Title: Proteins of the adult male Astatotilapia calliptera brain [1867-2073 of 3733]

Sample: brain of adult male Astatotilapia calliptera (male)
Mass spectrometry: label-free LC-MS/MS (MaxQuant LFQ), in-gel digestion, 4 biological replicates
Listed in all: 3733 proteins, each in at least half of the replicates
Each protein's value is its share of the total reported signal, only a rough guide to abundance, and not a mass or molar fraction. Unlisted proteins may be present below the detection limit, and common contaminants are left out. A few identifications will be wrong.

id	protein	amount (ppm)	found_in
lrp1aa	low density lipoprotein recep	45	4/4
psme3	proteasome activator subunit 3	45	4/4
zgc:85777	probable acyl-CoA dehydrog	45	4/4
cse1l	CSE1 chromosome segregation 1-l	45	4/4
dhtkd1	dehydrogenase E1 and transketo	45	4/4
nit2	nitrilase family member 2	45	4/4
tiprl	TOR signaling pathway regulator	45	4/4
pnpo	pyridoxamine 5-phosphate oxidase	45	4/4
fhit	fragile histidine triad diadenos	45	4/4
atp6v0a2a	V-type proton ATPase 116 kD	45	4/4
dip2bb	disco-interacting protein 2 ho	45	4/4
ptrhd1	peptidyl-tRNA hydrolase domai	45	4/4
pdk3a	pyruvate dehydrogenase kinase	45	4/4
RPL7A	ribosomal protein L7a	45	4/4
plecb	plectin-like	45	4/4
zc2hc1a	zinc finger C2HC-type contain	45	4/4
wdr44	WD repeat domain 44	44	4/4
tmem30ab	cell cycle control protein	44	4/4
h1-0	histone H1.0-B	44	4/4
adgrl3.1	adhesion G protein-coupled r	44	4/4
si:ch211-153b23.5	glutamine amidotra	44	4/4
rpl10	60S ribosomal protein L10	44	4/4
ARMC6	armadillo repeat containing 6	44	4/4
fam114a1	family with sequence similar	44	4/4
shisa7a	protein shisa-7-like	44	4/4
farsa	phenylalanyl-tRNA synthetase su	44	4/4
prom1a	prominin-1-A-like	44	4/4
hdhd5	haloacid dehalogenase like hydr	44	4/4
APP	amyloid beta precursor protein	44	4/4
npm1b	nucleophosmin 1b	44	4/4
zgc:110319	NFU1 iron-sulfur cluster	44	4/4
gatd1	glutamine amidotransferase like	44	4/4
trim35-28	zinc-binding protein A33-l	44	4/4
lgals9l3	galectin-9-like	44	4/4
armt1	acidic residue methyltransfera	44	4/4
auh	AU RNA binding protein/enoyl-CoA	44	4/4
nomo	nodal modulator 1-like	43	4/4
ENSACLP00000002015.1		43	4/4
cptp	ceramide-1-phosphate transfer pro	43	4/4
ppm1ba	protein phosphatase, Mg2+/Mn2	43	4/4
rab11a	ras-related protein Rab-11A	43	3/4
rpl30	60S ribosomal protein L30	43	4/4
ppp2ca	serine/threonine-protein phos	43	4/4
DNAJC13	DnaJ heat shock protein fami	43	4/4
lrrc57	leucine rich repeat containing	43	4/4
smc1al	structural maintenance of chr	43	4/4
ufd1l	ubiquitin recognition factor	43	4/4
spag9a	C-Jun-amino-terminal kinase-in	43	4/4
ada	adenosine deaminase	43	4/4
rpl35a	ribosomal protein L35a	43	4/4
plpp3	phospholipid phosphatase 3	43	4/4
zgc:162816	D-threo-3-hydroxyasparta	43	4/4
ENSACLP00000033029.1	protein phosphatase 3 catalytic subunit alpha	43	2/4
rab23	RAB23, member RAS oncogene fam	43	4/4
hspbp1	HSPA (Hsp70) binding protein	43	4/4
etf1a	eukaryotic translation terminat	43	4/4
ENSACLP00000011012.1	rho-related GTP-binding protein RhoA-D	42	4/4
prkar1b	protein kinase cAMP-dependent	42	4/4
zgc:101858	3-oxoacyl-	42	4/4
ENSACLP00000006116.1	ADP-ribosylation factor 1-like	42	4/4
syncrip	synaptotagmin binding, cyto	42	4/4
ptdss1a	phosphatidylserine synthase	42	3/4
khdrbs1b	KH domain-containing, RNA-b	42	4/4
TENM1	teneurin transmembrane protein	42	4/4
hmgb1b	high mobility group box 1b	42	3/4
RAD23B	RAD23 homolog B, nucleotide e	42	3/4
pkmb	pyruvate kinase M1/2b	42	4/4
arhgap35b	rho GTPase-activating pro	42	4/4
rpl5b	ribosomal protein L5	42	4/4
si:ch73-206p6.1	phospholipid scrambla	42	4/4
csnk1a1	casein kinase 1 alpha 1	42	4/4
ENSACLP00000006929.1	nascent polypeptide-associated complex subunit a	42	4/4
actr3	actin-related protein 3	42	4/4
rpl24	ribosomal protein L24	42	4/4
ENSACLP00000017771.1	tubulin alpha-1C chain-like	42	4/4
api5	apoptosis inhibitor 5	41	4/4
ca14	carbonic anhydrase 14	41	4/4
kctd12b	potassium channel tetrameris	41	4/4
rpl8	ribosomal protein L8	41	4/4
zgc:55262	calpain-1 catalytic subunit	41	4/4
PITPNM2	membrane-associated phosphat	41	3/4
slc6a5	solute carrier family 6 member	41	4/4
lmcd1	LIM and cysteine rich domains	41	4/4
snx3	sorting nexin 3	41	4/4
prpf39	pre-mRNA processing factor 39	41	4/4
SMIM18	small integral membrane prote	41	4/4
rps28	ribosomal protein S28	41	4/4
sub1b	SUB1 regulator of transcription b	41	4/4
pdp1	pyruvate dehyrogenase phosphata	41	4/4
ITM2A	integral membrane protein 2A	41	4/4
pdcd10b	programmed cell death protei	41	4/4
ddx19	ATP-dependent RNA helicase DDX1	41	4/4
ift27	intraflagellar transport 27	41	3/4
ptprz1b	receptor-type tyrosine-prote	41	4/4
cast	calpastatin	41	4/4
rps23	ribosomal protein S23	41	4/4
mmab	metabolism of cobalamin associa	41	4/4
otofa	otoferlin a	40	4/4
msra	methionine sulfoxide reductase	40	4/4
nt5c2b	5-nucleotidase, cytosolic IIb	40	4/4
ENSACLP00000015296.1		40	4/4
apip	APAF1 interacting protein	40	4/4
exoc2	exocyst complex component 2	40	4/4
actl6a	actin like 6A	40	4/4
rab42a	RAB42, member RAS oncogene fa	40	4/4
ENSACLP00000013601.1	calcium/calmodulin-dependent protein kinase type II	40	4/4
vps50	VPS50 subunit of EARP/GARPII c	40	4/4
rheb	Ras homolog, mTORC1 binding	40	4/4
map6d1	MAP6 domain containing 1	40	4/4
INPP5A	inositol polyphosphate-5-phosph	40	4/4
pcsk2	proprotein convertase subtilis	40	4/4
SNAP25	synaptosomal-associated prote	40	4/4
aldh3a1	aldehyde dehydrogenase, dim	40	3/4
ENSACLP00000001849.1	mitochondrial amidoxime-reducing component 1-lik	40	4/4
clip1a	CAP-Gly domain containing li	40	3/4
OSCP1	organic solute carrier partner	40	4/4
comtb	catechol-O-methyltransferase	40	4/4
hdhd2	haloacid dehalogenase like hydr	40	4/4
ENSACLP00000018729.1	alpha-2-macroglobulin-like	39	4/4
gorasp2	Golgi reassembly-stacking p	39	4/4
ENSACLP00000022678.1	heterogeneous nuclear ribonucleoprotein L	39	4/4
ENSACLP00000029079.1		39	4/4
kctd12.2	BTB/POZ domain-containing p	39	4/4
ENSACLP00000020267.1	plasma membrane calcium-transporting ATPase 1-lik	39	4/4
serbp1a	SERPINE1 mRNA binding protein	39	4/4
ppp1caa	serine/threonine-protein phosp	39	4/4
ENSACLP00000036408.1		39	4/4
hint3	histidine triad nucleotide bi	39	3/4
cygb2	cytoglobin	39	4/4
nat16	N-acetyltransferase 16 (putative	39	4/4
mat2ab	S-adenosylmethionine synthase	39	4/4
exoc8	exocyst complex component 8	39	4/4
iqsec1b	IQ motif and Sec7 domain Arf	39	4/4
snu13a	small nuclear ribonucleoprotei	39	4/4
pip5k1ab	phosphatidylinositol 4-phos	39	4/4
elavl3	ELAV like neuron-specific RNA	39	4/4
slc6a9	solute carrier family 6 memb	39	4/4
iqsec3a	IQ motif and Sec7 domain Ar	39	4/4
nudt9	nudix hydrolase 9	39	4/4
pdcd5	programmed cell death 5	39	4/4
hibadha	3-hydroxyisobutyrate dehydr	39	3/4
klc1a	kinesin light chain 1	39	4/4
rap1gap2a	RAP1 GTPase activating pro	39	4/4
ENSACLP00000027614.1		39	3/4
entpd2b	ectonucleoside triphosphate d	39	4/4
srsf5b	serine/arginine-rich splicin	38	4/4
GCA	grancalcin-like	38	4/4
clstn1	calsyntenin 1	38	4/4
GNA13	guanine nucleotide-binding prot	38	4/4
fam49bb	protein FAM49B	38	3/4
tppp3	tubulin polymerization-promoti	38	4/4
dclk2b	serine/threonine-protein	38	4/4
agfg1a	arf-GAP domain and FG repeat-	38	4/4
glrx	glutaredoxin	38	3/4
rab5ab	ras-related protein Rab-5A-l	38	4/4
atxn10	ataxin 10	38	4/4
ENSACLP00000014954.1		38	4/4
rab18b	ras-related protein Rab-18-B	38	4/4
nbeaa	neurobeachin a	38	4/4
thumpd3	THUMP domain containing 3	38	4/4
safb	scaffold attachment factor B	38	4/4
akap8l	A-kinase anchor protein 8-lik	38	4/4
macrod1	mono-ADP ribosylhydrolase 1	38	4/4
sv2bb	synaptic vesicle glycoprotein 2	38	4/4
sfxn5b	sideroflexin-5-like	38	4/4
sftpbb	prosaposin-like	38	4/4
tspo	translocator protein	38	4/4
scinla	scinderin like a	38	2/4
ECHDC3	enoyl-CoA hydratase domain co	38	4/4
tkta	transketolase-like	38	3/4
neo1b	neogenin 1b	38	4/4
aadat	aminoadipate aminotransferase	38	4/4
pam	peptidylglycine alpha-amidating mon	38	4/4
prkcsh	protein kinase C substrate 80	38	4/4
trappc3	trafficking protein particle	38	4/4
soul4	heme-binding protein 1-like	37	4/4
lrpap1	alpha-2-macroglobulin receptor-a	37	4/4
cntnap3	contactin-associated protein-	37	4/4
bzw1a	basic leucine zipper and W2 do	37	4/4
ubap2l	ubiquitin associated protein	37	4/4
sgsm1b	small G protein signaling modu	37	4/4
aqp12	aquaporin-12-like	37	4/4
slc25a24	calcium-binding mitochondri	37	4/4
elmo2	engulfment and cell motility 2	37	3/4
pmpca	peptidase, mitochondrial proce	37	4/4
galk2	galactokinase 2	37	4/4
rtcb	RNA 2,3-cyclic phosphate and	37	4/4
mfn2	mitofusin 2	37	4/4
pygma	glycogen phosphorylase, muscl	37	3/4
ENSACLP00000034764.1		37	4/4
nap1l4a	nucleosome assembly protein 1	37	4/4
CSDC2	cold shock domain-containing pr	37	4/4
stim1a	stromal interaction molecule 1-	37	4/4
faah	fatty acid amide hydrolase	37	3/4
rbp5	retinol-binding protein 1-like	37	4/4
si:dkey-167k11.5	coiled-coil domain c	37	4/4
ENSACLP00000032673.1	leucine-rich alpha-2-glycoprotein-like	37	4/4
nt5c1ab	cytosolic 5-nucleotidase 1A	37	4/4
purbb	transcriptional activator prot	37	4/4
sco1	protein SCO1 homolog, mitochondria	36	4/4
cryaba	alpha-crystallin A chain-lik	36	4/4
tagln3b	abhydrolase domain containing	36	4/4
crym	crystallin mu	36	4/4
ENSACLP00000041063.1	apolipoprotein A-I-like	36	4/4
ENSACLP00000001080.1		36	4/4
cacybp	calcyclin binding protein	36	4/4
ENSACLP00000018272.1	thioredoxin-like	36	4/4